**Sortilin (PF3D7_1451800) in Plasmodium falciparum**

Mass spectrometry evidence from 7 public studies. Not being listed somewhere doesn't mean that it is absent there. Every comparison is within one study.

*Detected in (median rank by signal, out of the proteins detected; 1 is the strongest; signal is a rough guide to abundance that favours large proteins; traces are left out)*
- gametocytes | #420 of 4300 (1 study)
- cultured cells | #480 of 3500 (3 studies, 300 to 870)
- asexual blood stage (Plasmodium falciparum with Homo sapiens) | #690 of 5900 (1 study)
- cultured cells (Plasmodium falciparum with Homo sapiens) | #530 of 2500 (1 study)
- stage V gametocytes | #730 of 2300 (1 study)

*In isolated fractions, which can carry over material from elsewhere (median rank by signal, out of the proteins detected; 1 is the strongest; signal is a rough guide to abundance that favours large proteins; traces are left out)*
- gametocytes, 45-60% sucrose fraction | #210 of 1700 (1 study)
- gametocytes, 35-45% sucrose fraction | #240 of 1700 (1 study)
- gametocytes, 25-35% sucrose fraction | #390 of 1600 (1 study)